Proteome of quiescent primary mouse lung fibroblasts adapted for two weeks to hyperosmotic medium (rows 1–300 of 902)

Confluent, non-dividing primary mouse lung fibroblasts were kept for two weeks at 37 °C in medium raised to 450 mOsm/l with sucrose, and compared with cells in 350 mOsm/l medium. Cells respond to sustained hypertonic stress by taking up or making small organic osmolytes, and the study asked whether longer-term adaptation also reshapes proteins that affect how much free water the cytoplasm holds.

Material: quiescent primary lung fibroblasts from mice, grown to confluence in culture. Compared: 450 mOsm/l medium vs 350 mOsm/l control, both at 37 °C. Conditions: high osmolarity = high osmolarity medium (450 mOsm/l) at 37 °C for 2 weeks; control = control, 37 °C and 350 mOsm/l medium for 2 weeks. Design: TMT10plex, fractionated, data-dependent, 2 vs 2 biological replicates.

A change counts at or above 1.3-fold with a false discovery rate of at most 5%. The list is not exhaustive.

Of 7082 proteins compared, 425 were higher and 477 lower in “high osmolarity” than in “control”.

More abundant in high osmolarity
- Sod3 (Extracellular superoxide dismutase [Cu-Zn]) [O09164]; 6.7×, 2/2 agree
- Akr1c18 (Aldo-keto reductase family 1 member C18) [Q8K023]; 3.2×, 2/2 agree
- Hspa4l (Heat shock 70 kDa protein 4L) [P48722]; 3×, 2/2 agree
- Pdpn (Podoplanin) [Q62011]; 2.9×, 2/2 agree
- Ctsh (Pro-cathepsin H) [P49935]; 2.9×, 2/2 agree
- Akr1b1 (Aldo-keto reductase family 1 member B1) [P45376]; 2.8×, 2/2 agree
- Slc2a1 (Solute carrier family 2, facilitated glucose transporter member 1) [P17809]; 2.7×, 2/2 agree
- Pfkfb3 (6-phosphofructo-2-kinase/fructose-2,6-biphosphatase 3) [A2AUP3]; 2.7×, 2/2 agree
- Ptgs2 (Prostaglandin G/H synthase 2) [Q05769]; 2.6×, 2/2 agree
- Slpi (Antileukoproteinase) [P97430]; 2.5×, 2/2 agree
- Slc5a3 (Sodium/myo-inositol cotransporter) [Q9JKZ2]; 2.5×, 2/2 agree
- S100a6 (Protein S100-A6) [P14069]; 2.4×, 2/2 agree
- Tmem94 (Transmembrane protein 94) [Q7TSH8]; 2.4×, 2/2 agree
- Cd14 (Monocyte differentiation antigen CD14) [P10810]; 2.3×, 2/2 agree
- Ppp3r1 (Calcineurin subunit B type 1) [Q63810]; 2.3×, 2/2 agree
- Cd1d2/Cd1d1 (Antigen-presenting glycoprotein CD1d2) [P11610]; 2.3×, 2/2 agree
- Tnfrsf22 (Tumor necrosis factor receptor superfamily member 22) [Q9ER62]; 2.2×, 2/2 agree
- Fdft1 (Squalene synthase) [P53798]; 2.2×, 2/2 agree
- Smpd1 (Sphingomyelin phosphodiesterase) [Q04519]; 2.2×, 2/2 agree
- Slc15a4 (Solute carrier family 15 member 4) [Q91W98]; 2.2×, 2/2 agree
- Slc35f6 (Solute carrier family 35 member F6) [Q8VE96]; 2.2×, 2/2 agree
- Calm3/Calm2/Calm1 (Calmodulin-3) [P0DP28]; 2.1×, 2/2 agree
- Npc1 (NPC intracellular cholesterol transporter 1) [O35604]; 2.1×, 2/2 agree
- Zfp36l1 (mRNA decay activator protein ZFP36L1) [P23950]; 2×, 2/2 agree
- Mmp13 (Collagenase 3) [P33435]; 2×, 2/2 agree
- Desi2 (Deubiquitinase DESI2) [Q9D291]; 2×, 2/2 agree
- Mfsd8 (Major facilitator superfamily domain-containing protein 8) [Q8BH31]; 2×, 2/2 agree
- Fabp5 (Fatty acid-binding protein 5) [Q05816]; 2×, 2/2 agree
- Srebf2 (Sterol regulatory element-binding protein 2) [Q3U1N2]; 2×, 2/2 agree
- Cfap97 (Cilia- and flagella-associated protein 97) [Q6ZPR1]; 2×, 2/2 agree
- Tmem106b (Transmembrane protein 106B) [Q80X71]; 2×, 2/2 agree
- Recql5 (ATP-dependent DNA helicase Q5) [Q8VID5]; 2×, 2/2 agree
- Sc5d (Lathosterol oxidase) [O88822]; 2×, 2/2 agree
- Gaa (Lysosomal alpha-glucosidase) [P70699]; 2×, 2/2 agree
- Fabp3 (Fatty acid-binding protein, heart) [P11404]; 1.9×, 2/2 agree
- Sumo3 (Small ubiquitin-related modifier 3) [Q9Z172]; 1.9×, 2/2 agree
- Slc38a2 (Sodium-coupled neutral amino acid symporter 2) [Q8CFE6]; 1.9×, 2/2 agree
- Hspa1b (Heat shock 70 kDa protein 1B) [P17879]; 1.9×, 2/2 agree
- Pip4p1 (Type 1 phosphatidylinositol 4,5-bisphosphate 4-phosphatase) [Q3TWL2]; 1.9×, 2/2 agree
- Serf2 (Small EDRK-rich factor 2) [P84102]; 1.9×, 2/2 agree
- Arl8b (ADP-ribosylation factor-like protein 8B) [Q9CQW2]; 1.9×, 2/2 agree
- Ckap2 (Cytoskeleton-associated protein 2) [Q3V1H1]; 1.9×, 2/2 agree
- Abhd14b (Putative protein-lysine deacylase ABHD14B) [Q8VCR7]; 1.9×, 2/2 agree
- Daam2 (Disheveled-associated activator of morphogenesis 2) [Q80U19]; 1.8×, 2/2 agree
- Mark1 (Serine/threonine-protein kinase MARK1) [Q8VHJ5]; 1.8×, 2/2 agree
- Atraid (All-trans retinoic acid-induced differentiation factor) [Q6PGD0]; 1.8×, 2/2 agree
- Slc38a1 (Sodium-coupled neutral amino acid symporter 1) [Q8K2P7]; 1.8×, 2/2 agree
- Tppp (Tubulin polymerization-promoting protein) [Q7TQD2]; 1.8×, 2/2 agree
- Amd1/Amd2 (S-adenosylmethionine decarboxylase proenzyme 1) [P0DMN7]; 1.8×, 2/2 agree
- Pbxip1 (Pre-B-cell leukemia transcription factor-interacting protein 1) [Q3TVI8]; 1.8×, 2/2 agree
- Scarb2 (Lysosome membrane protein 2) [O35114]; 1.8×, 2/2 agree
- Lamp2 (Lysosome-associated membrane glycoprotein 2) [P17047]; 1.8×, 2/2 agree
- Trim46 (Tripartite motif-containing protein 46) [Q7TNM2]; 1.8×, 2/2 agree
- Clk1 (Dual specificity protein kinase CLK1) [P22518]; 1.8×, 2/2 agree
- Galm (Galactose mutarotase) [Q8K157]; 1.8×, 2/2 agree
- Bdh1 (D-beta-hydroxybutyrate dehydrogenase, mitochondrial) [Q80XN0]; 1.8×, 2/2 agree
- Gla (Alpha-galactosidase A) [P51569]; 1.8×, 2/2 agree
- Crybg1 (Crystallin beta-gamma domain containing 1) [E9PVP1]; 1.8×, 2/2 agree
- Dpp7 (Dipeptidyl peptidase 2) [Q9ET22]; 1.8×, 2/2 agree
- Adm (Pro-adrenomedullin) [P97297]; 1.8×, 2/2 agree
- Pcsk5 (Proprotein convertase subtilisin/kexin type 5) [Q04592]; 1.7×, 2/2 agree
- Cryab (Alpha-crystallin B chain) [P23927]; 1.7×, 2/2 agree
- Plin2 (Perilipin-2) [P43883]; 1.7×, 2/2 agree
- Adamts1 (A disintegrin and metalloproteinase with thrombospondin motifs 1) [P97857]; 1.7×, 2/2 agree
- Basp1 (Brain acid soluble protein 1) [Q91XV3]; 1.7×, 2/2 agree
- Bdh2 (Dehydrogenase/reductase SDR family member 6) [Q8JZV9]; 1.7×, 2/2 agree
- Hsph1 (Heat shock protein 105 kDa) [Q61699]; 1.7×, 2/2 agree
- Hmox1 (Heme oxygenase 1) [P14901]; 1.7×, 2/2 agree
- Cd63 (CD63 antigen) [P41731]; 1.7×, 2/2 agree
- Dap (Death-associated protein 1) [Q91XC8]; 1.7×, 2/2 agree
- Atg4c (Cysteine protease ATG4C) [Q811C2]; 1.7×, 2/2 agree
- Ampd3 (AMP deaminase 3) [O08739]; 1.7×, 2/2 agree
- Ldlr (Low-density lipoprotein receptor) [P35951]; 1.7×, 2/2 agree
- Nisch (Nischarin) [Q80TM9]; 1.7×, 2/2 agree
- Abhd5 (1-acylglycerol-3-phosphate O-acyltransferase ABHD5) [Q9DBL9]; 1.7×, 2/2 agree
- Cx3cl1 (Fractalkine) [O35188]; 1.7×, 2/2 agree
- Msmo1 (Methylsterol monooxygenase 1) [Q9CRA4]; 1.7×, 2/2 agree
- Cebpb (CCAAT/enhancer-binding protein beta) [P28033]; 1.7×, 2/2 agree
- Mapk6 (Mitogen-activated protein kinase 6) [Q61532]; 1.7×, 2/2 agree
- Slc11a2 (Natural resistance-associated macrophage protein 2) [P49282]; 1.7×, 2/2 agree
- Fyco1 (FYVE and coiled-coil domain-containing protein 1) [Q8VDC1]; 1.6×, 2/2 agree
- Ssr3 (Translocon-associated protein subunit gamma) [Q9DCF9]; 1.6×, 2/2 agree
- Sulf1 (Extracellular sulfatase Sulf-1) [Q8K007]; 1.6×, 2/2 agree
- Casp12 (Caspase-12) [O08736]; 1.6×, 2/2 agree
- Acat3 (Acetyl CoA transferase-like protein) [Q8R4V3]; 1.6×, 2/2 agree
- Hgsnat (Heparan-alpha-glucosaminide N-acetyltransferase) [Q3UDW8]; 1.6×, 2/2 agree
- Plscr1 (Phospholipid scramblase 1) [Q9JJ00]; 1.6×, 2/2 agree
- Prph (Peripherin) [P15331]; 1.6×, 2/2 agree
- Bcl3 (B-cell lymphoma 3 protein homolog) [Q9Z2F6]; 1.6×, 2/2 agree
- Ier5 (Immediate early response gene 5 protein) [O89113]; 1.6×, 2/2 agree
- Gabarapl2 (Gamma-aminobutyric acid receptor-associated protein-like 2) [P60521]; 1.6×, 2/2 agree
- Fuca1 (Tissue alpha-L-fucosidase) [Q99LJ1]; 1.6×, 2/2 agree
- Prxl2a (Peroxiredoxin-like 2A) [Q9CYH2]; 1.6×, 2/2 agree
- Sqle (Squalene monooxygenase) [P52019]; 1.6×, 2/2 agree
- H2-T23 (H-2 class I histocompatibility antigen, D-37 alpha chain) [P06339]; 1.6×, 2/2 agree
- Selenbp1/Selenbp2 (Methanethiol oxidase) [P17563]; 1.6×, 2/2 agree
- Cnksr3 (Connector enhancer of kinase suppressor of ras 3) [Q8BMA3]; 1.6×, 2/2 agree
- Jam2 (Junctional adhesion molecule B) [Q9JI59]; 1.6×, 2/2 agree
- Slc2a3 (Solute carrier family 2, facilitated glucose transporter member 3) [P32037]; 1.6×, 2/2 agree
- Clk4 (Dual specificity protein kinase CLK4) [O35493]; 1.6×, 2/2 agree
- Ctnnal1 (Alpha-catulin) [O88327]; 1.6×, 2/2 agree
- Slc7a6 (Y+L amino acid transporter 2) [Q8BGK6]; 1.6×, 2/2 agree
- Ldhd (Probable D-lactate dehydrogenase, mitochondrial) [Q7TNG8]; 1.6×, 2/2 agree
- Fmo2 (Dimethylaniline monooxygenase [N-oxide-forming] 2) [Q8K2I3]; 1.6×, 2/2 agree
- Gstt3 (glutathione transferase) [G3UX05]; 1.6×, 2/2 agree
- Fam110c (Protein FAM110C) [Q8VE94]; 1.6×, 2/2 agree
- Casp4 (Caspase-4) [P70343]; 1.6×, 2/2 agree
- Procr (Endothelial protein C receptor) [Q64695]; 1.6×, 2/2 agree
- Slit2 (Slit homolog 2 protein) [Q9R1B9]; 1.6×, 2/2 agree
- Glmp (Glycosylated lysosomal membrane protein) [Q9JHJ3]; 1.6×, 2/2 agree
- Ndufb7 (NADH dehydrogenase [ubiquinone] 1 beta subcomplex subunit 7) [Q9CR61]; 1.6×, 2/2 agree
- Zc3h6 (Zinc finger CCCH domain-containing protein 6) [Q8BYK8]; 1.6×, 2/2 agree
- Ndrg1 (Protein NDRG1) [Q62433]; 1.5×, 2/2 agree
- Vkorc1 (Vitamin K epoxide reductase complex subunit 1) [Q9CRC0]; 1.5×, 2/2 agree
- Plxdc2 (Plexin domain-containing protein 2) [Q9DC11]; 1.5×, 2/2 agree
- Serpinb9 (Leukocyte elastase inhibitor) [O08797]; 1.5×, 2/2 agree
- Slc25a19 (Mitochondrial thiamine pyrophosphate carrier) [Q9DAM5]; 1.5×, 2/2 agree
- Igf1r (Insulin-like growth factor 1 receptor) [Q60751]; 1.5×, 2/2 agree
- Atp8a1 (Phospholipid-transporting ATPase IA) [P70704]; 1.5×, 2/2 agree
- Rubcn (Run domain Beclin-1-interacting and cysteine-rich domain-containing protein) [Q80U62]; 1.5×, 2/2 agree
- S100a4 (Protein S100-A4) [P07091]; 1.5×, 2/2 agree
- Tnks (Poly [ADP-ribose] polymerase tankyrase-1) [Q6PFX9]; 1.5×, 2/2 agree
- Hectd1 (E3 ubiquitin-protein ligase HECTD1) [Q69ZR2]; 1.5×, 2/2 agree
- Tgoln1 (Trans-Golgi network integral membrane protein 1) [Q62313]; 1.5×, 2/2 agree
- Vamp7 (Vesicle-associated membrane protein 7) [P70280]; 1.5×, 2/2 agree
- Pgghg (Protein-glucosylgalactosylhydroxylysine glucosidase) [Q8BP56]; 1.5×, 2/2 agree
- Tcirg1 (V-type proton ATPase subunit a) [Q9JL12]; 1.5×, 2/2 agree
- Znf428 (Zinc finger protein 428) [Q8C1M2]; 1.5×, 2/2 agree
- Isyna1 (Inositol-3-phosphate synthase 1) [Q9JHU9]; 1.5×, 2/2 agree
- Cab39l (Calcium-binding protein 39-like) [Q9DB16]; 1.5×, 2/2 agree
- Leprot (Leptin receptor gene-related protein) [O89013]; 1.5×, 2/2 agree
- Fbxo22 (F-box only protein 22) [Q78JE5]; 1.5×, 2/2 agree
- Dcun1d2 (DCN1-like protein 2) [Q8BZJ7]; 1.5×, 2/2 agree
- Lamp1 (Lysosome-associated membrane glycoprotein 1) [P11438]; 1.5×, 2/2 agree
- Layn (Layilin) [Q8C351]; 1.5×, 2/2 agree
- Tuba4a (Tubulin alpha-4A chain) [P68368]; 1.5×, 2/2 agree
- Tmem223 (Transmembrane protein 223) [Q9CQE2]; 1.5×, 2/2 agree
- Gls (Glutaminase kidney isoform, mitochondrial) [D3Z7P3]; 1.5×, 2/2 agree
- Efnb2 (Ephrin-B2) [P52800]; 1.5×, 2/2 agree
- Grem1 (Gremlin-1) [O70326]; 1.5×, 2/2 agree
- Uap1l1 (UDP-N-acetylhexosamine pyrophosphorylase-like protein 1) [Q3TW96]; 1.5×, 2/2 agree
- Arl8a (ADP-ribosylation factor-like protein 8A) [Q8VEH3]; 1.5×, 2/2 agree
- Serpini1 (Neuroserpin) [O35684]; 1.5×, 2/2 agree
- Spryd3 (B30.2/SPRY domain-containing protein) [Q3UIZ3]; 1.5×, 2/2 agree
- Gm2a (Ganglioside GM2 activator) [Q60648]; 1.5×, 2/2 agree
- Ric8b (Chaperone Ric-8B) [Q80XE1]; 1.5×, 2/2 agree
- Gstm5 (Glutathione S-transferase Mu 5) [P48774]; 1.5×, 2/2 agree
- Clcn5 (H(+)/Cl(-) exchange transporter 5) [Q9WVD4]; 1.5×, 2/2 agree
- Ap1ar (AP1AR) [E9PYF7]; 1.5×, 2/2 agree
- Olfml2b (Olfactomedin-like protein 2B) [Q3V1G4]; 1.5×, 2/2 agree

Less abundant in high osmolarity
- Ddit3 (DNA damage-inducible transcript 3 protein) [P35639]; 4.9×, 2/2 agree
- Sparc (SPARC) [P07214]; 3.2×, 2/2 agree
- Ppic (Peptidyl-prolyl cis-trans isomerase C) [P30412]; 3.1×, 2/2 agree
- Ankrd26 (Ankyrin repeat domain-containing protein 26) [Q811D2]; 3.1×, 2/2 agree
- Mthfd2 (Bifunctional methylenetetrahydrofolate dehydrogenase/cyclohydrolase, mitochondrial) [P18155]; 2.9×, 2/2 agree
- Kif15 (Kinesin-like protein KIF15) [Q6P9L6]; 2.9×, 2/2 agree
- Mgp (Matrix Gla protein) [P19788]; 2.8×, 2/2 agree
- Mypop (Myb-related transcription factor, partner of profilin) [Q8R4U1]; 2.7×, 2/2 agree
- Dop1a (Protein DOP1A) [Q8BL99]; 2.6×, 2/2 agree
- Tmem135 (Transmembrane protein 135) [Q9CYV5]; 2.6×, 2/2 agree
- Cercam (Inactive glycosyltransferase 25 family member 3) [A3KGW5]; 2.6×, 2/2 agree
- Nfx1 (Transcriptional repressor NF-X1) [B1AY10]; 2.6×, 2/2 agree
- Col2a1 (Collagen alpha-1(II) chain) [P28481]; 2.6×, 2/2 agree
- Rrm2 (Ribonucleoside-diphosphate reductase subunit M2) [P11157]; 2.5×, 2/2 agree
- Col1a1 (Collagen alpha-1(I) chain) [P11087]; 2.5×, 2/2 agree
- Sytl1 (Synaptotagmin-like protein 1) [Q99N80]; 2.5×, 2/2 agree
- Mgmt (Methylated-DNA--protein-cysteine methyltransferase) [P26187]; 2.3×, 2/2 agree
- Cpe (Carboxypeptidase E) [Q00493]; 2.3×, 2/2 agree
- Asns (Asparagine synthetase [glutamine-hydrolyzing]) [Q61024]; 2.2×, 2/2 agree
- Txnip (Thioredoxin-interacting protein) [Q8BG60]; 2.2×, 2/2 agree
- Slc1a5 (Neutral amino acid transporter B(0)) [P51912]; 2.2×, 2/2 agree
- Chst14 (Carbohydrate sulfotransferase 14) [Q80V53]; 2.2×, 2/2 agree
- Omd (Osteomodulin) [O35103]; 2.2×, 2/2 agree
- P3h2 (Prolyl 3-hydroxylase 2) [Q8CG71]; 2.1×, 2/2 agree
- Col3a1 (Collagen alpha-1(III) chain) [P08121]; 2.1×, 2/2 agree
- Creld2 (Protein disulfide isomerase Creld2) [Q9CYA0]; 2.1×, 2/2 agree
- Gatm (Glycine amidinotransferase, mitochondrial) [Q9D964]; 2.1×, 2/2 agree
- Rnaset2b/Rnaset2a (Ribonuclease T2-B) [C0HKG6]; 2×, 2/2 agree
- Fstl1 (Follistatin-related protein 1) [Q62356]; 2×, 2/2 agree
- Ubald2 (UBA-like domain-containing protein 2) [Q8BQH4]; 2×, 2/2 agree
- Sdf4 (45 kDa calcium-binding protein) [Q61112]; 2×, 2/2 agree
- Adamts14 (A disintegrin-like and metallopeptidase (Reprolysin type) with thrombospondin type 1 motif, 14) [B2RXX5]; 2×, 2/2 agree
- Thbs4 (Thrombospondin-4) [Q9Z1T2]; 2×, 2/2 agree
- Spats2l (SPATS2-like protein) [Q91WJ7]; 2×, 2/2 agree
- Col5a2 (Collagen alpha-2(V) chain) [Q3U962]; 2×, 2/2 agree
- Ttc3 (E3 ubiquitin-protein ligase TTC3) [O88196]; 2×, 2/2 agree
- Hsp90b1 (Endoplasmin) [P08113]; 2×, 2/2 agree
- F3 (Tissue factor) [P20352]; 2×, 2/2 agree
- H1-2 (Histone H1.2) [P15864]; 2×, 2/2 agree
- Gtse1 (G2 and S phase-expressed protein 1) [Q8R080]; 2×, 2/2 agree
- Fgf21 (Fibroblast growth factor 21) [Q9JJN1]; 2×, 2/2 agree
- Loxl2 (Lysyl oxidase homolog 2) [P58022]; 1.9×, 2/2 agree
- Cth (Cystathionine gamma-lyase) [Q8VCN5]; 1.9×, 2/2 agree
- Golm1 (Golgi membrane protein 1) [Q91XA2]; 1.9×, 2/2 agree
- Ppib (Peptidyl-prolyl cis-trans isomerase B) [P24369]; 1.9×, 2/2 agree
- Nfxl1 (Nuclear transcription factor, X-box binding-like 1) [E9Q8I7]; 1.9×, 2/2 agree
- Tyms (Thymidylate synthase) [P07607]; 1.9×, 2/2 agree
- Rpf1 (Ribosome production factor 1) [Q7TND5]; 1.9×, 2/2 agree
- Dock4 (Dedicator of cytokinesis protein 4) [P59764]; 1.9×, 2/2 agree
- Mcm2 (DNA replication licensing factor MCM2) [P97310]; 1.9×, 2/2 agree
- Lman2 (Vesicular integral-membrane protein VIP36) [Q9DBH5]; 1.9×, 2/2 agree
- Mcm4 (DNA replication licensing factor MCM4) [P49717]; 1.9×, 2/2 agree
- Pdia4 (Protein disulfide-isomerase A4) [P08003]; 1.9×, 2/2 agree
- Alpl (Alkaline phosphatase, tissue-nonspecific isozyme) [P09242]; 1.8×, 2/2 agree
- Igf1 (Insulin-like growth factor 1) [P05017]; 1.8×, 2/2 agree
- Dstyk (Dual serine/threonine and tyrosine protein kinase) [Q6XUX1]; 1.8×, 2/2 agree
- Cxcl12 (Stromal cell-derived factor 1) [P40224]; 1.8×, 2/2 agree
- Cthrc1 (Collagen triple helix repeat-containing protein 1) [Q9D1D6]; 1.8×, 2/2 agree
- Col1a2 (Collagen alpha-2(I) chain) [Q01149]; 1.8×, 2/2 agree
- Bst2 (Bone marrow stromal antigen 2) [Q8R2Q8]; 1.8×, 2/2 agree
- Hspa5 (Endoplasmic reticulum chaperone BiP) [P20029]; 1.8×, 2/2 agree
- Ifi30 (Gamma-interferon-inducible lysosomal thiol reductase) [Q9ESY9]; 1.8×, 2/2 agree
- Utp11 (Probable U3 small nucleolar RNA-associated protein 11) [Q9CZJ1]; 1.8×, 2/2 agree
- Rpl24 (Large ribosomal subunit protein eL24) [Q8BP67]; 1.8×, 2/2 agree
- Slc3a2 (Amino acid transporter heavy chain SLC3A2) [P10852]; 1.8×, 2/2 agree
- Ogn (Mimecan) [Q62000]; 1.8×, 2/2 agree
- Psph (Phosphoserine phosphatase) [Q99LS3]; 1.8×, 2/2 agree
- Ifnar2 (Interferon alpha/beta receptor 2) [O35664]; 1.8×, 2/2 agree
- Rrs1 (Ribosome biogenesis regulatory protein homolog) [Q9CYH6]; 1.8×, 2/2 agree
- Stmn1 (Stathmin) [P54227]; 1.8×, 2/2 agree
- Spty2d1 (Protein SPT2 homolog) [Q68FG3]; 1.8×, 2/2 agree
- H1-0 (Histone H1.0) [P10922]; 1.8×, 2/2 agree
- Ank2 (Ankyrin-2) [Q8C8R3]; 1.8×, 2/2 agree
- Rpl14 (Large ribosomal subunit protein eL14) [Q9CR57]; 1.7×, 2/2 agree
- Kif23 (Kinesin-like protein KIF23) [E9Q5G3]; 1.7×, 2/2 agree
- Spon2 (Spondin-2) [Q8BMS2]; 1.7×, 2/2 agree
- Zc2hc1a (Zinc finger C2HC domain-containing protein 1A) [Q8BJH1]; 1.7×, 2/2 agree
- Srf (Serum response factor) [Q9JM73]; 1.7×, 2/2 agree
- Cd44 (CD44 antigen) [Q3UNN2]; 1.7×, 2/2 agree
- Erap1 (Endoplasmic reticulum aminopeptidase 1) [Q9EQH2]; 1.7×, 2/2 agree
- Chchd5 (Coiled-coil-helix-coiled-coil-helix domain-containing protein 5) [Q9CQP3]; 1.7×, 2/2 agree
- Kctd18 (Potassium channel tetramerisation domain containing 18) [E0CZ26]; 1.7×, 2/2 agree
- Cenpp (Centromere protein P) [Q9CZ92]; 1.7×, 2/2 agree
- Pcolce (Procollagen C-endopeptidase enhancer 1) [Q61398]; 1.7×, 2/2 agree
- Reck (Reversion-inducing cysteine-rich protein with Kazal motifs) [Q9Z0J1]; 1.7×, 2/2 agree
- Ctla2a (Protein CTLA-2-alpha) [P12399]; 1.7×, 2/2 agree
- Adamts12 (A disintegrin and metalloproteinase with thrombospondin motifs 12) [Q811B3]; 1.7×, 2/2 agree
- H1-1 (Histone H1.1) [P43275]; 1.7×, 2/2 agree
- Shmt2 (Serine hydroxymethyltransferase, mitochondrial) [Q9CZN7]; 1.7×, 2/2 agree
- Prg4 (Proteoglycan 4) [Q9JM99]; 1.7×, 2/2 agree
- Nenf (Neudesin) [Q9CQ45]; 1.7×, 2/2 agree
- Manf (Mesencephalic astrocyte-derived neurotrophic factor) [Q9CXI5]; 1.7×, 2/2 agree
- Mt2 (Metallothionein-2) [P02798]; 1.7×, 2/2 agree
- Smarcd1 (SWI/SNF-related matrix-associated actin-dependent regulator of chromatin subfamily D member 1) [Q61466]; 1.7×, 2/2 agree
- Metrnl (Meteorin-like protein) [Q8VE43]; 1.7×, 2/2 agree
- Slc7a5 (Large neutral amino acids transporter small subunit 1) [Q9Z127]; 1.7×, 2/2 agree
- Podxl2 (Podocalyxin-like protein 2) [Q8CAE9]; 1.7×, 2/2 agree
- Inafm2 (InaF motif containing 2) [A0A1L1STD6]; 1.7×, 2/2 agree
- Qsox1 (Sulfhydryl oxidase 1) [Q8BND5]; 1.7×, 2/2 agree
- Fbn1 (Fibrillin-1) [Q61554]; 1.7×, 2/2 agree
- Trap1 (Heat shock protein 75 kDa, mitochondrial) [Q9CQN1]; 1.7×, 2/2 agree
- Dhfr (Dihydrofolate reductase) [P00375]; 1.7×, 2/2 agree
- Cox17 (Cytochrome c oxidase copper chaperone) [P56394]; 1.7×, 2/2 agree
- Mcm6 (DNA replication licensing factor MCM6) [P97311]; 1.6×, 2/2 agree
- Slco2a1 (Solute carrier organic anion transporter family member 2A1) [Q9EPT5]; 1.6×, 2/2 agree
- H1f10 (H1 histone family, member X) [Q80ZM5]; 1.6×, 2/2 agree
- Golm2 (Protein GOLM2) [Q6P2L7]; 1.6×, 2/2 agree
- Fbln1 (Fibulin-1) [Q08879]; 1.6×, 2/2 agree
- Col11a1 (Collagen alpha-1(XI) chain) [Q61245]; 1.6×, 2/2 agree
- Ptbp2 (Polypyrimidine tract-binding protein 2) [Q91Z31]; 1.6×, 2/2 agree
- Ccn4 (CCN family member 4) [O54775]; 1.6×, 2/2 agree
- Pum3 (Pumilio homolog 3) [Q8BKS9]; 1.6×, 2/2 agree
- H3c2/H3c1 (Histone H3.2) [P84228]; 1.6×, 2/2 agree
- Znf654 (Zinc finger protein 654) [Q9DAU9]; 1.6×, 2/2 agree
- Col5a3 (Collagen type V alpha 3 chain) [Q9JLI2]; 1.6×, 2/2 agree
- Crabp2 (Cellular retinoic acid-binding protein 2) [P22935]; 1.6×, 2/2 agree
- Pcolce2 (Procollagen C-endopeptidase enhancer 2) [Q8R4W6]; 1.6×, 2/2 agree
- Poll (DNA polymerase lambda) [Q9QXE2]; 1.6×, 2/2 agree
- Oxsm (3-oxoacyl-[acyl-carrier-protein] synthase, mitochondrial) [Q9D404]; 1.6×, 2/2 agree
- Ngly1 (Peptide-N(4)-(N-acetyl-beta-glucosaminyl)asparagine amidase) [Q9JI78]; 1.6×, 2/2 agree
- Serpinh1 (Serpin H1) [P19324]; 1.6×, 2/2 agree
- Mrps18a (Large ribosomal subunit protein mL66) [Q99N85]; 1.6×, 2/2 agree
- Loxl3 (Lysyl oxidase homolog 3) [Q9Z175]; 1.6×, 2/2 agree
- Crebzf (CREB/ATF bZIP transcription factor) [Q91ZR3]; 1.6×, 2/2 agree
- Col5a1 (Collagen alpha-1(V) chain) [O88207]; 1.6×, 2/2 agree
- Brix1 (Ribosome biogenesis protein BRX1 homolog) [Q9DCA5]; 1.6×, 2/2 agree
- Sec11c (Signal peptidase complex catalytic subunit SEC11C) [Q9D8V7]; 1.6×, 2/2 agree
- B4galt4 (Beta-1,4-galactosyltransferase 4) [Q9JJ04]; 1.6×, 2/2 agree
- Serpinf1 (Pigment epithelium-derived factor) [P97298]; 1.6×, 2/2 agree
- Pck2 (Phosphoenolpyruvate carboxykinase [GTP], mitochondrial) [Q8BH04]; 1.6×, 2/2 agree
- Itgb4 (Integrin beta-4) [A2A863]; 1.6×, 2/2 agree
- Aldh1l2 (Mitochondrial 10-formyltetrahydrofolate dehydrogenase) [Q8K009]; 1.6×, 2/2 agree
- Crim1 (Cysteine-rich motor neuron 1 protein) [Q9JLL0]; 1.6×, 2/2 agree
- Rpl34 (Large ribosomal subunit protein eL34) [Q9D1R9]; 1.6×, 2/2 agree
- Prc1 (Protein regulator of cytokinesis 1) [Q99K43]; 1.6×, 2/2 agree
- Prrx2 (Paired mesoderm homeobox protein 2) [Q06348]; 1.6×, 2/2 agree
- Cgref1 (Cell growth regulator with EF hand domain protein 1) [Q8R1U2]; 1.6×, 2/2 agree
- Mcm3 (DNA replication licensing factor MCM3) [P25206]; 1.6×, 2/2 agree
- Mcrip2 (MAPK regulated corepressor interacting protein 2) [Q9CQB2]; 1.6×, 2/2 agree
- Disp1 (Protein dispatched homolog 1) [Q3TDN0]; 1.6×, 2/2 agree
- Msrb3 (Methionine-R-sulfoxide reductase B3, mitochondrial) [Q8BU85]; 1.6×, 2/2 agree
- Ccdc88b (Coiled-coil domain-containing protein 88B) [Q4QRL3]; 1.6×, 2/2 agree
- Pals2 (Protein PALS2) [Q9JLB0]; 1.6×, 2/2 agree
- Mfap2 (Microfibrillar-associated protein 2) [P55002]; 1.6×, 2/2 agree
- Gar1 (H/ACA ribonucleoprotein complex subunit 1) [Q9CY66]; 1.6×, 2/2 agree
- Enpp3 (Ectonucleotide pyrophosphatase/phosphodiesterase family member 3) [Q6DYE8]; 1.6×, 2/2 agree
- Phgdh (D-3-phosphoglycerate dehydrogenase) [Q61753]; 1.6×, 2/2 agree
- Hhipl1 (HHIP-like protein 1) [Q14DK5]; 1.6×, 2/2 agree
- Kat2b (Histone acetyltransferase KAT2B) [Q9JHD1]; 1.6×, 2/2 agree
- Msi1 (RNA-binding protein Musashi homolog 1) [Q61474]; 1.6×, 2/2 agree

Known hypertonicity-response proteins rise, notably the sodium/myo-inositol cotransporter SLC5A3 and aldose reductase AKR1B1, which accumulate the osmolytes myo-inositol and sorbitol, alongside the glucose transporter SLC2A1 and PFKFB3. Fibrillar collagens (types I, II and III), SPARC and the stress transcription factor DDIT3 (CHOP) are lower. The medium was made hypertonic with sucrose, so effects of sucrose itself cannot be separated from those of osmolarity.